Title: Sus scrofa LETMD1 – LETM1 domain containing 1

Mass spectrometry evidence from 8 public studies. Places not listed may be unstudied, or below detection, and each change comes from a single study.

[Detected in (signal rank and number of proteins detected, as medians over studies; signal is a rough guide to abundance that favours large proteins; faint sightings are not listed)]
• longissimus dorsi muscle — no. 730 of 5100 (1 study)
• sperm — no. 830 of 1700 (1 study)
• sperm — no. 990 of 1500 (2 studies, 860 to 1100)
• liver — no. 3200 of 5600 (1 study)
• anterior pituitary cells — no. 3700 of 6400 (1 study)
• caudate nucleus — no. 3500 of 5100 (1 study)
• pancreatic ductal organoids — no. 4800 of 8300 (1 study)